Homo sapiens LSM12 (Protein LSM12) [Q3MHD2] (entries 1 to 234 of 704)

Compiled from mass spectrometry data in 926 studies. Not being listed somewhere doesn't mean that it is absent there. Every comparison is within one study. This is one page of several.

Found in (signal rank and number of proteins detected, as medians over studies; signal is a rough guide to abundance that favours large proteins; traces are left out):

- Flp-In T-REx 293 cells	no. 610 of 8300 (1 study)
- H460 cells	no. 560 of 6500 (1 study)
- OV81.2 cells	no. 600 of 7200 (1 study)
- alveolar type 2 epithelial cells	no. 460 of 2600 (1 study)
- PANC-1 and stellate cell co-culture	no. 420 of 2200 (1 study)
- HK-2 cells	no. 690 of 4600 (2 studies, 680 to 690)
- trophectoderm-like cells	no. 950 of 8600 (1 study)
- MD55A3 cells	no. 900 of 7700 (1 study)
- PSN1 cells	no. 1000 of 8900 (1 study)
- prostate cancer cells	no. 900 of 7100 (3 studies, 640 to 1900)
- HEK293A cells	no. 730 of 4400 (1 study)
- SW1990 cells	no. 970 of 7000 (1 study)
- TIG-3 cells	no. 960 of 6700 (1 study)
- HMC3 cells	no. 1100 of 8100 (2 studies, 720 to 1400)
- differentiated neural progenitor cells	no. 920 of 5900 (1 study)
- hESC-derived organoids	no. 1000 of 7200 (1 study)
- gingival fibroblasts (Homo sapiens with Human alphaherpesvirus 1)	no. 880 of 5200 (1 study)
- HMy2.C1R cells	no. 1100 of 7700 (1 study)
- EA.hy926 cells	no. 1200 of 7900 (2 studies, 970 to 1300)
- iPSC-derived cardiomyocyte differentiation culture	no. 890 of 4400 (1 study)
- B-ALL cells	no. 580 of 1800 (1 study)
- colon cancer cells	no. 1100 of 6100 (1 study)
- OCI cells	no. 780 of 2900 (1 study)
- K029A cells	no. 1200 of 6600 (1 study)
- BEAS-2B cells	no. 750 of 2500 (1 study)
- A375R cells	no. 1100 of 5600 (1 study)
- bone marrow stromal stem cells	no. 970 of 3700 (1 study)
- head and neck squamous cell carcinoma tumor	no. 1600 of 9200 (1 study)
- K562 cells	no. 1300 of 5800 (21 studies, middle half 930 to 2200)
- JHOC-5 cells	no. 1400 of 6900 (2 studies, 890 to 1900)
- HEK293T cells (Homo sapiens with Severe acute respiratory syndrome coronavirus 2)	no. 1200 of 5200 (1 study)
- H9 embryonic stem cells	no. 1100 of 4600 (1 study)
- neural stem cells	no. 1500 of 8400 (2 studies, 1200 to 1800)
- LP-1 cells	no. 1500 of 8100 (1 study)
- HEL cells	no. 1200 of 5500 (1 study)
- umbilical vein endothelial cells	no. 1300 of 5900 (3 studies, 890 to 2200)
- pluripotent stem cells	no. 1300 of 5600 (1 study)
- IMR-90 cells	no. 1500 of 7500 (1 study)
- A2780 cells	no. 1400 of 6100 (4 studies, 870 to 1500)
- MelJuSo cells	no. 1500 of 6700 (1 study)
- LUHMES cells	no. 1300 of 4700 (2 studies, 1100 to 1400)
- H441 cells	no. 1600 of 7600 (3 studies, 1200 to 2000)
- SNU-387 cells	no. 1500 of 6300 (2 studies, 140 to 2900)
- OVCAR-3 cells	no. 1800 of 8700 (2 studies, 1300 to 2200)
- MV4-11 cells	no. 1600 of 6700 (5 studies, 1100 to 2500)
- luminal progenitor cells	no. 1500 of 5800 (1 study)
- BE(2)-C cells	no. 1400 of 5400 (2 studies, 1200 to 1600)
- H1299 cells	no. 1700 of 7300 (3 studies, 820 to 2800)
- HCT-15 cells	no. 1500 of 5900 (2 studies, 880 to 2100)
- brain endothelial cells	no. 1800 of 8500 (1 study)
- AC16 cells	no. 1600 of 6500 (2 studies, 1100 to 2100)
- QBI-293 cells	no. 1600 of 7000 (1 study)
- Flp-In 293 cells	no. 1700 of 7700 (1 study)
- neural progenitor cells	no. 1400 of 4700 (4 studies, 1100 to 2200)
- HD-MB03 cells	no. 1300 of 4300 (2 studies, 770 to 1800)
- embryo	no. 680 of 1200 (1 study)
- MO3.13 cells	no. 880 of 2000 (3 studies, 480 to 2000)
- lymphoma cell lines	no. 1900 of 9100 (1 study)
- hematopoietic stem cells	no. 1200 of 3500 (1 study)
- T-REx-293 cells	no. 1700 of 7100 (2 studies, 1100 to 2200)
- OV231 cells	no. 1700 of 7200 (1 study)
- Ewing sarcoma cells	no. 1700 of 7300 (1 study)
- cardiac organoids	no. 1500 of 5200 (2 studies, 1000 to 1900)
- blastocyst	no. 1500 of 5800 (1 study)
- DU145 cells	no. 1600 of 6200 (2 studies)
- SaOS-2 cells	no. 1500 of 5400 (2 studies, 540 to 2500)
- MOLM-13 cells	no. 1600 of 5800 (3 studies, 500 to 2700)
- iPSC-derived endothelial cells	no. 1700 of 6700 (1 study)
- cholangiocytes	no. 1800 of 7500 (1 study)
- lung tumor	no. 1700 of 6800 (2 studies, 1400 to 2100)
- HEK293T cells	no. 1600 of 5400 (41 studies, middle half 1100 to 2200)
- microglia	no. 1800 of 7200 (1 study)
- iPSC-derived midbrain progenitor cells	no. 1700 of 6700 (1 study)
- Panc-1 cells	no. 1700 of 6600 (5 studies, 480 to 2800)
- C-33 A cells	no. 780 of 1400 (1 study)
- T-ALL cells	no. 1800 of 7500 (1 study)
- HMEC-1 cells	no. 1200 of 3300 (1 study)
- skin fibroblasts	no. 1400 of 4500 (5 studies, 950 to 2500)
- liver endothelial cells	no. 2000 of 8400 (1 study)
- skeletal muscle myotubes	no. 1300 of 3400 (2 studies, 1100 to 1400)
- aortic smooth muscle cells	no. 1600 of 5300 (1 study)
- limbal epithelial stem cells	no. 1400 of 4100 (1 study)
- HEK293 cells	no. 1700 of 5900 (48 studies, middle half 1400 to 2300)
- LPS141 cells	no. 2000 of 8200 (1 study)
- HL-60 cells	no. 1600 of 5400 (5 studies, 600 to 2600)
- OPM-2 cells	no. 2000 of 8100 (1 study)
- pancreatic stellate cells	no. 1100 of 2600 (2 studies, 480 to 1800)
- HepG2 cells	no. 1800 of 6400 (18 studies, middle half 1400 to 2100)
- MEG-01 cells	no. 1900 of 7300 (2 studies, 1500 to 2200)
- U251 cells	no. 1600 of 5400 (3 studies, 1200 to 2600)
- Huh7 xenograft tumor (Homo sapiens with Mus musculus)	no. 1500 of 4400 (1 study)
- NT2-D1 cells	no. 1500 of 4800 (1 study)
- Jurkat cells	no. 1700 of 5900 (18 studies, middle half 1300 to 2000)
- iPSC-derived neurons	no. 1800 of 6800 (6 studies, 1300 to 2900)
- maternal-fetal contact region	no. 770 of 1200 (1 study)
- A431 cells	no. 2000 of 7900 (3 studies, 1700 to 2700)
- Merkel cell carcinoma xenograft tumor (Homo sapiens with Mus musculus)	no. 2300 of 11000 (1 study)
- kidney endothelial cells	no. 2100 of 8500 (1 study)
- blood outgrowth endothelial cells	no. 2100 of 8300 (1 study)
- NCI-H660 cells	no. 2200 of 9500 (1 study)
- cardiac endothelial cells	no. 2100 of 8400 (1 study)
- Panc 10.05 cells	no. 1700 of 5500 (1 study)
- NB1 cells	no. 2100 of 8300 (2 studies, 1300 to 2800)
- KM12 cells	no. 1700 of 5500 (2 studies, 1200 to 2200)
- Huh7 cells (Homo sapiens with Zika virus)	no. 970 of 1800 (1 study)
- OVCAR-8 cells	no. 1800 of 6300 (2 studies, 920 to 2700)
- EGI-1 cells	no. 1700 of 5800 (1 study)
- SK-OV-3 cells	no. 1500 of 4400 (4 studies, 1100 to 2100)
- lung endothelial cells	no. 2100 of 8500 (1 study)
- myospheres	no. 1200 of 2500 (1 study)
- HUVEC	no. 2000 of 7300 (4 studies, 1600 to 2500)
- LX-2 cells	no. 2000 of 7300 (2 studies, 1600 to 2400)
- epithelial cells	no. 1300 of 2900 (1 study)
- leukemic stem/progenitor cells	no. 2100 of 7800 (1 study)
- dermal fibroblasts	no. 1700 of 5300 (10 studies, middle half 1400 to 2000)
- SK-N-BE(2) cells	no. 2000 of 6800 (2 studies, 1200 to 2700)
- A549 cells (Homo sapiens with Influenza A virus)	no. 2000 of 7100 (4 studies, 1400 to 3700)
- hTERT RPE-1 cells	no. 2000 of 7100 (3 studies, 1800 to 3900)
- dental pulp stem cells	no. 1600 of 4400 (1 study)
- kidney	no. 1900 of 6400 (1 study)
- mobilized peripheral blood CD34+ cells	no. 2200 of 8300 (1 study)
- iPSC-derived midbrain dopaminergic neurons	no. 2000 of 6800 (2 studies, 1500 to 2500)
- T24 cells	no. 1800 of 5700 (3 studies, 260 to 2900)
- UT-7 cells	no. 1900 of 5900 (1 study)
- MM6 cells	no. 1900 of 5900 (1 study)
- SNU-C5 cells (Homo sapiens with Escherichia coli)	no. 2300 of 9100 (1 study)
- HAP1 cells	no. 2000 of 7000 (12 studies, middle half 1800 to 2600)
- myotubes	no. 1500 of 3700 (2 studies, 1400 to 1600)
- bone marrow mesenchymal progenitor cells	no. 1400 of 3500 (1 study)
- induced pluripotent stem cells	no. 2100 of 7500 (16 studies, middle half 1700 to 2500)
- PC-3 cells	no. 2000 of 6900 (7 studies, 1300 to 3000)
- U-87 MG cells	no. 2200 of 7900 (2 studies, 1900 to 2500)
- HEK293 Flp-In cells	no. 2300 of 8400 (1 study)
- SW620 cells	no. 2000 of 6500 (5 studies, 1000 to 3800)
- dermal microvascular endothelial cells	no. 2000 of 6700 (2 studies, 2000 to 2100)
- glioblastoma cells	no. 2000 of 6800 (4 studies, 1100 to 3300)
- iPSC-derived myoblasts	no. 1900 of 5700 (1 study)
- RD cells	no. 2200 of 7700 (2 studies, 2000 to 2400)
- myoblasts	no. 1400 of 3400 (1 study)
- endothelial colony forming cells	no. 2300 of 8300 (1 study)
- Huh7 cells	no. 2100 of 7200 (11 studies, middle half 1400 to 2700)
- MM.1S cells	no. 1900 of 5600 (8 studies, middle half 1600 to 2300)
- Huh7 cells (Homo sapiens with Severe acute respiratory syndrome coronavirus 2)	no. 1900 of 5900 (2 studies, 1700 to 2200)
- U1 cells (Homo sapiens with Human immunodeficiency virus 1)	no. 2000 of 6400 (1 study)
- THP-1 cells	no. 1900 of 5500 (14 studies, middle half 1400 to 2400)
- HFE145 cells	no. 1200 of 2400 (1 study)
- Calu-3 cells	no. 2200 of 7400 (2 studies, 1500 to 2900)
- 293T cells (Homo sapiens with Severe acute respiratory syndrome coronavirus 2)	no. 2200 of 7600 (1 study)
- SK-MEL-2 cells	no. 2300 of 8000 (1 study)
- DLD-1 cells	no. 1600 of 3800 (7 studies, 1200 to 2000)
- HT-1080 cells	no. 1800 of 5000 (5 studies, 1700 to 2700)
- myoblasts (Homo sapiens with Zika virus)	no. 1500 of 3300 (1 study)
- Huh7 cells (Homo sapiens with Poliovirus)	no. 1100 of 1800 (1 study)
- articular chondrocytes	no. 2200 of 7200 (1 study)
- cortical neurons	no. 1200 of 2200 (1 study)
- SCC61 cells	no. 1500 of 3300 (1 study)
- SK-MEL-147 cells	no. 2300 of 8000 (1 study)
- PEO1 cells	no. 2000 of 6300 (1 study)
- A549-ACE2 cells (Homo sapiens with Severe acute respiratory syndrome-related coronavirus)	no. 2000 of 5700 (1 study)
- mesenchymal stem cells	no. 1800 of 4800 (4 studies, 1700 to 3500)
- NCI-H1975 cells	no. 2300 of 7900 (1 study)
- SET-2 cells	no. 2000 of 5900 (1 study)
- glioblastoma primary cells	no. 1500 of 3200 (1 study)
- A375 cells	no. 2000 of 6000 (12 studies, middle half 1200 to 2300)
- RS4;11 cells	no. 2000 of 5800 (1 study)
- cerebral organoids	no. 2200 of 6800 (5 studies, 2100 to 2800)
- BLM cells	no. 2300 of 7700 (1 study)
- SNU-C5 cells	no. 2400 of 8000 (1 study)
- Ishikawa cells	no. 1900 of 5400 (2 studies, 1900 to 2000)
- SD-1 cells	no. 2000 of 5700 (1 study)
- imBMEP-A cells	no. 1600 of 3500 (1 study)
- HEL92.1.7 cells	no. 2000 of 5800 (1 study)
- WM-266-4 cells	no. 1300 of 2500 (1 study)
- BJ-5ta cells	no. 2100 of 6400 (1 study)
- DAOY cells	no. 2000 of 5900 (2 studies, 1900 to 2200)
- A549-ACE2 cells (Homo sapiens with Severe acute respiratory syndrome coronavirus 2)	no. 2000 of 5700 (3 studies, 1500 to 2600)
- CD8+ CAR-T cells	no. 2100 of 6400 (1 study)
- RKO cells	no. 2000 of 5600 (8 studies, middle half 1800 to 2300)
- SUP-T1 cells	no. 1400 of 2700 (2 studies, 930 to 1800)
- SCaBER cells	no. 2000 of 5400 (1 study)
- diffuse intrinsic pontine glioma cells	no. 1700 of 3800 (1 study)
- SiHa cells (Homo sapiens with Human papillomavirus type 16)	no. 1700 of 3900 (1 study)
- Ramos cells	no. 2000 of 5500 (4 studies, 660 to 2800)
- HFF-1 cells	no. 2000 of 5400 (3 studies, 1200 to 3400)
- 293T cells	no. 2400 of 7600 (1 study)
- SK-N-BE(2)-C cells	no. 1900 of 4700 (1 study)
- RPMI-8226 cells	no. 2200 of 6200 (2 studies, 2000 to 2300)
- RERF-LC-KJ cells	no. 1600 of 3300 (1 study)
- 1321N1 cells	no. 2900 of 11000 (1 study)
- embryoid bodies	no. 2300 of 7200 (1 study)
- aortic endothelial cells	no. 2200 of 6100 (2 studies, 1900 to 2500)
- HT-29 cells	no. 2400 of 7500 (5 studies, 1700 to 3400)
- HPB-ALL cells	no. 1600 of 3200 (1 study)
- iPSC-derived cardiac cells	no. 2300 of 6800 (1 study)
- WM239A cells	no. 2400 of 7200 (1 study)
- medulloblastoma tumor	no. 2600 of 8300 (1 study)
- hTERT-BJ-5ta fibroblasts	no. 1400 of 2300 (1 study)
- iPSC-derived macrophages	no. 2100 of 5300 (3 studies, 1800 to 2500)
- 1BR3-hTERT cells	no. 2400 of 7400 (1 study)
- lung adenocarcinoma cells	no. 2400 of 7100 (2 studies, 1900 to 2900)
- Expi293F cells	no. 1700 of 3400 (1 study)
- NCH82 cells	no. 1400 of 2600 (1 study)
- SK-MEL-28 cells	no. 3000 of 11000 (1 study)
- LS1034 cells	no. 2500 of 7900 (1 study)
- meibomian gland carcinoma cells	no. 1800 of 3800 (1 study)
- A549 cells (Homo sapiens with Severe acute respiratory syndrome coronavirus 2)	no. 1900 of 4500 (3 studies, 1700 to 3300)
- MCF10A cells	no. 2400 of 6800 (6 studies, 1500 to 3600)
- jejunal enteroids	no. 2400 of 6700 (1 study)
- AsPC-1 cells	no. 2100 of 5300 (2 studies, 2000 to 2300)
- LS180 cells	no. 3000 of 11000 (1 study)
- bronchial epithelial cells (Homo sapiens with Severe acute respiratory syndrome coronavirus 2)	no. 2100 of 5400 (1 study)
- ECRF24 cells	no. 1700 of 3300 (1 study)
- ML-2 cells	no. 2200 of 5800 (1 study)
- Huh7 cells (Homo sapiens with Dengue virus)	no. 1200 of 1800 (1 study)
- SKOV3-IP1 cells	no. 2300 of 6300 (1 study)
- keratinocytes	no. 1900 of 4200 (4 studies, 1400 to 2400)
- PL-21 cells	no. 2200 of 5700 (1 study)
- stem cell-derived cerebral organoids	no. 2200 of 5600 (1 study)
- pericytes	no. 2400 of 6500 (1 study)
- mammary epithelial and breast cancer cell lines	no. 1900 of 4300 (1 study)
- KM12L4a cells	no. 2200 of 5600 (1 study)
- UMRC-2 cells	no. 1400 of 2400 (1 study)
- MIA PaCa-2 cells	no. 2200 of 5600 (8 studies, middle half 1900 to 2600)
- U937 cells	no. 2200 of 5800 (5 studies, 1500 to 3700)
- A549 cells	no. 2400 of 6400 (21 studies, middle half 1600 to 3300)
- EBC-1 cells	no. 2100 of 5000 (2 studies, 1800 to 2300)
- SCC13 cells	no. 1900 of 4400 (1 study)
- BT-474 cells	no. 2300 of 5800 (4 studies, 1100 to 3700)
- VL-17A cells	no. 2300 of 6100 (1 study)
- HPAC cells	no. 2300 of 6100 (1 study)
- low-grade serous ovarian cancer cells	no. 1700 of 3400 (1 study)
- medulloblastoma	no. 2600 of 7700 (2 studies, 2500 to 2600)
- IGROV1 cells	no. 2100 of 5200 (1 study)
- ACHN cells	no. 1700 of 3400 (1 study)